Title: Mus musculus Abcc2 – ATP-binding cassette sub-family C member 2

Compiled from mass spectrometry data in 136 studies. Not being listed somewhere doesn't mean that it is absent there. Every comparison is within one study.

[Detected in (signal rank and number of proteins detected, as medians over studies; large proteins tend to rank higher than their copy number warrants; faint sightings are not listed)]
* cortical GFP-negative cells [#550 of 4700 (1 study)]
* liver [#1200 of 4800 (88 studies, middle half 710 to 1600)]
* kidney [#1400 of 5100 (25 studies, middle half 980 to 1600)]
* hepatocytes [#1200 of 3900 (5 studies, 310 to 2200)]
* Hepa 1-6 cells [#1900 of 7800 (1 study)]
* kidney cortex [#910 of 1700 (1 study)]
* primary hepatocytes [#1600 of 4900 (2 studies, 1600 to 1700)]
* C2C12 myotubes [#1500 of 3600 (1 study)]
* intestine [#2000 of 6000 (4 studies, 1000 to 4200)]
* kidney tubules [#2400 of 6100 (2 studies, 1600 to 3200)]
* kidney (Mus musculus with Mouse kidney parvovirus) [#1400 of 2100 (1 study)]
* small intestine [#2800 of 6900 (1 study)]
* glomerulus [#2200 of 4200 (3 studies, 2200 to 3900)]
* muscle [#2200 of 3500 (1 study)]
* hepatoma cells [#4100 of 8600 (1 study)]
* jejunum [#4200 of 7600 (2 studies, 3500 to 4800)]
* hypothalamus [#3900 of 6000 (1 study)]
* subcutaneous adipose tissue [#4900 of 8700 (1 study)]

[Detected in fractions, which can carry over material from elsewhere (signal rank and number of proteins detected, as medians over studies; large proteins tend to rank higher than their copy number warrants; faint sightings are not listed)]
* kidney, integral membranes [#41 of 1700 (1 study)]
* intestine, integral membranes [#160 of 1900 (1 study)]
* kidney, extracted fraction [#200 of 2300 (1 study)]
* primary hepatocytes, insoluble fraction [#260 of 2200 (1 study)]
* intestinal organoids, mitochondria [#560 of 2700 (1 study)]
* liver, cytoplasm [#900 of 6600 (1 study)]
* liver, membranes [#740 of 3500 (1 study)]
* liver, nuclear extract [#1100 of 6500 (1 study)]
* liver, extracellular matrix [#760 of 2800 (1 study)]

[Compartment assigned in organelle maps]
* plasma membrane [liver]

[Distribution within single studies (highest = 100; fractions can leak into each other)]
* liver 100, kidney 73, brain 13
* kidney 100
* liver 100, kidney 87, brain 22

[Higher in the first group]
* 6-AN/Cys@ZIF-8 (24 h) vs untreated, in mouse Hepa1-6 hepatoma cells: 1.5x (n=4)
* differentiated enterocyte-like state (Wnt inhibition with IWP-2) vs crypt-like state (Wnt stimulation with CHIR99021), in mini-gut organoids grown from mouse Lgr5+ intestinal stem cells in Matrigel: 18x (n=3)
* differentiated (Wnt inhibition, IWP-2) vs crypt-like (Wnt stimulation, CHIR99021), in mini-gut organoids grown in Matrigel from mouse Lgr5+ intestinal stem cells: 18x (n=3)
* 4 weeks vs 1 week of age, in kidney of C57BL/6J mice: 4x (n=10)
* NRF1 knockout vs control, in liver of adult C57BL/6 mice: 1.9x (n=12)
* 4 weeks vs 1 week of age, in liver of C57BL/6J mice: 1.9x (n=10)
* lanifibranor (30 mg/kg, 21 days) vs vehicle, in liver of female Lal-/- (lysosomal acid lipase-deficient) mice: 2.1x (n=4)
* 24 h 2D culture of primary hepatocytes vs whole liver, in primary hepatocytes isolated from liver of adult male C57BL/6NTac mice and 2D-cultured vs liver of adult male C57BL/6NTac mice: 2.9x (n=8)
* dietary restriction vs ad libitum feeding, in small intestinal crypts of young mice: 2.1x (n=4)

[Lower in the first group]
* Hpb infection (day 14) vs naive, in mast cell ST2 cKO mice, in duodenum of adult MCPT5Cre x ST2f/f mast cell ST2 conditional knockout mice: 1.8x (n=4)
* unilateral ureteral obstruction vs sham operation, in kidney of adult mice: quantified only in Sham (n=5)
* Apc/Smad4 intestinal cancer cachexia vs wild-type littermates, males, in liver of C57BL/6N-background mice: 1.4x (n=2)
* SEKI melanoma xenograft cachexia vs tumour-free controls, males, in liver of BALB/c nude mice: 1.6x (n=2)
* HPRT1 DsiRNA lipid nanoparticles vs no lipid nanoparticles, wild type, in liver of mice: 1.9x (n=3)
* hepatocyte Tsc1 knockout with RagA GTP vs wild type, in livers of adult female mice after 24 h fasting: 2.3x (n=4)
* advanced NASH (fibrotic) vs normal, in liver of mice: 1.8x (n=8)
* hepatocyte-specific Atg7 knockout vs control, in cytoplasmic fraction of livers from 3-month-old C57BL/6 mice: 1.7x

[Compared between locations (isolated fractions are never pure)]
* GFP-positive interneurons vs GFP-negative cells, both sham, in Mus musculus: 3.1x lower (n=6)
* kidney vs brain, in Mus musculus: 5.4x higher (n=2)
* kidney vs brain, in Mus musculus: 3.9x higher (n=2)
* kidney vs liver, ZT4, in Mus musculus nuclear extract: 3x lower (n=3)
* kidney vs liver, ZT7, in Mus musculus nuclear extract: 3.7x lower (n=3)
* lobule layer 8 vs lobule layer 1, in hepatocytes sorted by CD73 and E-cadherin from mouse liver: 1.8x lower (n=5)
* liver vs brain, in Mus musculus: 7.5x higher (n=2)
* liver vs brain, in Mus musculus: 4.6x higher (n=2)
* lung vs kidney, in Mus musculus: quantified only in kidney (n=3)
* lung vs liver, ZT7, in Mus musculus nuclear extract: quantified only in Liver ZT7 (n=3)
* lung vs liver, ZT10, in Mus musculus nuclear extract: quantified only in Liver ZT10 (n=3)

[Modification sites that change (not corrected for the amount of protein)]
* S279 phosphorylation (Q8VI47): long-acting glucagon analogue vs vehicle, chow diet, in liver of mice: 2.3x higher (n=4)
* S290 phosphorylation (Q8VI47): long-acting glucagon analogue vs vehicle, chow diet, in liver of mice: 2.1x lower (n=4)
* S924 phosphorylation (Q8VI47): long-acting glucagon analogue vs vehicle, chow diet, in liver of mice: 3.8x lower (n=4)
* S928 phosphorylation (Q8VI47): long-acting glucagon analogue vs vehicle, chow diet, in liver of mice: 3.8x lower (n=4)